**Mus musculus Cdc5l (Cell division cycle 5-like protein) (entries 1 to 183 of 367)**

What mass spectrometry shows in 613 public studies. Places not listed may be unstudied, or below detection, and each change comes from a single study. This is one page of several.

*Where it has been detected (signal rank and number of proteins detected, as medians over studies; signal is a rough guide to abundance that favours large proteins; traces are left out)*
E0771 cells; #200 of 6000 (1 study)
spermatogonia; #280 of 5900 (2 studies, 240 to 320)
induced regulatory T cells; #240 of 3800 (1 study)
spermatocytes; #350 of 7000 (1 study)
CGR8 cells; #350 of 6000 (1 study)
lymph node T cells; #380 of 7000 (1 study)
colon epithelium (Mus musculus with Citrobacter rodentium); #400 of 6300 (1 study)
spleen B cells; #420 of 5900 (2 studies, 390 to 450)
MH22a cells; #440 of 6300 (1 study)
cortical neurons (Mus musculus with West Nile virus); #390 of 4800 (1 study)
blood progenitor cells; #520 of 8300 (1 study)
Th17 cells; #410 of 4600 (2 studies, 170 to 660)
hepatoma cells; #570 of 8600 (1 study)
intestinal crypts; #410 of 3800 (2 studies, 300 to 510)
embryo head; #570 of 7400 (1 study)
anterior presomitic mesoderm; #580 of 7500 (1 study)
retinal progenitor cells; #470 of 4700 (1 study)
MutuDC cells; #550 of 6400 (1 study)
somites; #610 of 7500 (1 study)
posterior presomitic mesoderm; #610 of 7400 (1 study)
naive CD8+ T cells; #490 of 4700 (2 studies, 340 to 640)
activated B cells; #670 of 7800 (2 studies, 620 to 720)
inhibitory forebrain neurons; #470 of 3800 (1 study)
B cells; #600 of 6000 (3 studies, 570 to 930)
preCFU-E bone marrow progenitors; #520 of 4400 (1 study)
activated CD4+ T cells; #540 of 4600 (2 studies, 530 to 550)
preMegE bone marrow progenitors; #520 of 4200 (1 study)
bone marrow pro/pre-B cells; #530 of 4200 (1 study)
round spermatids; #640 of 6100 (2 studies, 360 to 920)
activated splenocytes; #580 of 5000 (1 study)
J774A.1 cells; #640 of 5900 (1 study)
muscle stem cells; #630 of 5900 (2 studies, 300 to 960)
T cells; #590 of 5100 (4 studies, 160 to 1100)
Hoxb8-FL cells; #430 of 2600 (1 study)
gastruloids; #610 of 5000 (1 study)
pancreatic epithelial cells; #630 of 5400 (1 study)
forebrain excitatory neurons; #590 of 4700 (1 study)
embryonic stem cells; #610 of 4900 (26 studies, middle half 460 to 680)
embryo; #680 of 5700 (1 study)
fibroblasts; #730 of 6400 (2 studies, 460 to 1000)
Ba/F3 cells; #640 of 4900 (3 studies, 560 to 690)
lineage-negative bone marrow cells; #580 of 4000 (1 study)
pluripotent stem cells; #780 of 7000 (1 study)
colon epithelial cells; #670 of 4700 (5 studies, 630 to 1600)
ML-1 cells; #820 of 7000 (1 study)
BMA3.1A7 cells; #740 of 5500 (1 study)
kidney medullary cells; #650 of 4200 (1 study)
Th2 cells; #850 of 7200 (2 studies, 470 to 1200)
MEF cells; #720 of 5100 (1 study)
mIMCD-3 cells; #730 of 5100 (2 studies, 620 to 850)
muscle satellite cells; #540 of 2700 (1 study)
head; #800 of 5800 (1 study)
blastocyst; #700 of 4300 (4 studies, 480 to 880)
lung fibroblasts; #890 of 7100 (1 study)
cytotoxic T cells; #860 of 6600 (5 studies, 770 to 1100)
B16-F10 cells; #920 of 7400 (1 study)
T-cell blasts; #700 of 4100 (1 study)
LSK hematopoietic stem and progenitor cells; #430 of 1500 (1 study)
AML cells; #820 of 5600 (1 study)
CD8+ T cells; #900 of 6500 (14 studies, middle half 620 to 1100)
hematopoietic stem cells; #440 of 1500 (3 studies, 340 to 450)
forebrain; #980 of 7600 (1 study)
naive CD4+ T cells; #670 of 3500 (4 studies, 520 to 1000)
neural progenitor cells; #780 of 4600 (2 studies, 740 to 820)
neocortex; #830 of 5100 (1 study)
Neuro-2a cells; #970 of 6900 (3 studies, 550 to 1000)
bone marrow monocytes; #750 of 4100 (1 study)
LLC cells; #880 of 5500 (1 study)
Hoxb8 progenitor cells; #830 of 4800 (1 study)
KP-1 cells; #730 of 3600 (1 study)
LM3 cells; #940 of 5800 (1 study)
CD4+ T cells; #1000 of 6600 (8 studies, middle half 830 to 1100)
neural retina; #980 of 6200 (2 studies, 890 to 1100)
primary myoblasts; #890 of 5000 (2 studies, 600 to 1200)
pre-B cells; #690 of 3000 (2 studies, 470 to 920)
intestinal organoids; #860 of 4600 (3 studies, 860 to 970)
natural killer cells; #880 of 4600 (2 studies, 550 to 1200)
neural stem cells; #790 of 3600 (4 studies, 470 to 1100)
CLU177 cells; #850 of 4100 (1 study)
orthotopic ovarian tumor; #410 of 930 (1 study)
RAW264.7 cells; #950 of 4900 (5 studies, 690 to 1200)
lung tumor; #970 of 5000 (2 studies, 520 to 1400)
NIH-3T3 cells; #960 of 4900 (7 studies, 650 to 1000)
lung adenocarcinoma cells; #1000 of 5500 (1 study)
marginal zone B cells; #970 of 4900 (1 study)
splenic marginal zone B cells; #980 of 4900 (1 study)
glomerular endothelial cells; #880 of 4000 (1 study)
bone marrow inflammatory monocytes; #1100 of 6700 (1 study)
cortical GFP-negative cells; #890 of 3900 (2 studies, 440 to 1300)
leukemia stem cells; #1100 of 6100 (2 studies)
neuroblastoma tumor; #1300 of 8200 (2 studies)
immortalized bone marrow-derived macrophages; #940 of 4400 (5 studies, 850 to 1100)
dorsal root ganglion macrophages; #620 of 1900 (1 study)
liver endothelial cells; #920 of 4100 (1 study)
cortical projection neurons; #550 of 1400 (1 study)
C2C12 cells; #1200 of 6100 (2 studies, 1100 to 1300)
intestine; #1300 of 7600 (3 studies, 920 to 1700)
mast cells; #1200 of 6600 (1 study)
intestinal epithelial cells; #1300 of 7300 (1 study)
spinal cord neural stem cells; #1100 of 5400 (1 study)
cortical neurons; #1100 of 5200 (8 studies, middle half 780 to 1700)
KPK cells; #940 of 3700 (1 study)
ovary; #1300 of 6900 (2 studies, 990 to 1600)
thymus; #1400 of 7800 (3 studies, 860 to 1700)
B16 cells; #1200 of 5600 (1 study)
pancreatic cancer organoids; #1200 of 5100 (1 study)
retina; #890 of 3100 (15 studies, middle half 780 to 1400)
spleen; #1300 of 6300 (12 studies, middle half 1100 to 1500)
cardiac outflow tract; #1300 of 6200 (1 study)
NSC-34 cells; #1300 of 6300 (1 study)
spinal cord stem cell cultures; #1200 of 4900 (1 study)
microglia; #1300 of 6000 (9 studies, middle half 1100 to 1800)
small cell lung cancer cells; #1300 of 5700 (1 study)
diaphragm; #1300 of 6100 (1 study)
embryonic fibroblasts; #1200 of 4800 (26 studies, middle half 770 to 1400)
dentate gyrus granule cell layer; #1000 of 3700 (1 study)
embryonic cerebral cortex; #1300 of 6200 (2 studies, 1200 to 1400)
immortalized macrophages; #1000 of 3400 (2 studies, 950 to 1000)
bone marrow neutrophils; #1100 of 4000 (3 studies, 1100 to 1700)
kidney glomerulus; #1600 of 8800 (1 study)
liver sinusoidal endothelial cells; #1400 of 6500 (1 study)
cerebral microvessels; #840 of 2300 (1 study)
forepaw; #1000 of 3500 (1 study)
BV-2 cells; #1400 of 6000 (5 studies, 970 to 1700)
mammary tumor cells; #930 of 2800 (2 studies, 640 to 1200)
morula; #1000 of 3500 (2 studies, 970 to 1100)
osteoclasts; #1000 of 3400 (1 study)
bEnd.3 cells; #1300 of 5300 (2 studies, 840 to 1800)
mesangial cells; #1000 of 3500 (1 study)
femur; #1400 of 6200 (1 study)
back skin; #1100 of 3600 (1 study)
testis; #1300 of 5500 (8 studies, middle half 970 to 1700)
blood basophils; #1100 of 3700 (1 study)
mini-oocytes; #1400 of 6000 (1 study)
NCU10K cells; #1100 of 3600 (1 study)
spinal cord macrophages; #1700 of 8400 (1 study)
Y1 cells; #1100 of 3400 (1 study)
peritoneal exudate cells; #1300 of 4700 (1 study)
AML12 cells; #1200 of 4100 (3 studies, 640 to 1600)
hematopoietic progenitor cells; #1500 of 6600 (1 study)
skin fibroblasts; #1400 of 5400 (1 study)
ileum; #1500 of 6100 (1 study)
pelvis; #1500 of 6100 (1 study)
pancreatic islets; #1500 of 5900 (5 studies, 880 to 1900)
splenic CD4+ T cells; #800 of 1700 (1 study)
forearm bone; #1600 of 6400 (1 study)
alveolar type 2 cells; #1200 of 3700 (1 study)
cerebellum; #1400 of 5500 (9 studies, middle half 1400 to 1800)
bone marrow-derived macrophages; #1500 of 5600 (10 studies, middle half 840 to 1900)
Pfa1 cells; #1300 of 4100 (1 study)
cecal submucosal edema; #910 of 2100 (1 study)
pancreas; #1700 of 7400 (2 studies, 1000 to 2400)
distal colon; #1600 of 6000 (1 study)
proximal colon; #1600 of 5900 (1 study)
CT26 cells; #940 of 2100 (1 study)
EpH4 cells; #870 of 1800 (1 study)
tenocytes; #1600 of 6200 (1 study)
cortical thymic epithelial cells; #1100 of 2900 (1 study)
IMG microglial cells; #1800 of 7700 (2 studies, 1800 to 1900)
glomerulus; #1500 of 5100 (4 studies, 1500 to 1900)
peritoneal macrophages; #1800 of 6800 (1 study)
iKras PDAC cells; #1500 of 5100 (1 study)
jejunum; #1800 of 6700 (2 studies, 1700 to 1800)
pancreatic cancer cells; #1800 of 7100 (1 study)
macrophages; #1600 of 5500 (2 studies, 1500 to 1700)
lung tumor-derived cells; #940 of 1800 (1 study)
peritoneal mast cells; #1500 of 4700 (1 study)
paw skin; #1800 of 6900 (2 studies, 1800 to 1900)
hepatocytes; #1600 of 5300 (4 studies, 1200 to 1800)
bone marrow; #1500 of 4400 (4 studies, 1400 to 2300)
8-cell embryo; #1400 of 3900 (2 studies, 1200 to 1700)
preosteoclasts; #1700 of 5600 (1 study)
tail tendon; #1100 of 2300 (1 study)
stomach; #2000 of 7700 (3 studies, 1800 to 3200)
small intestine epithelium; #1500 of 4200 (2 studies, 1300 to 1800)
colon; #1800 of 6100 (6 studies, 1400 to 2500)
N9 microglia; #1900 of 6300 (1 study)
oocytes; #1600 of 4700 (2 studies, 710 to 2500)
lung; #1800 of 6000 (16 studies, middle half 1600 to 2100)
cortical cultures; #1200 of 2700 (2 studies, 550 to 1900)
olfactory bulb; #1700 of 5200 (2 studies, 1400 to 2000)
skin; #1800 of 5500 (2 studies, 1700 to 1800)
MIN6 cells; #1800 of 5600 (2 studies, 1600 to 2000)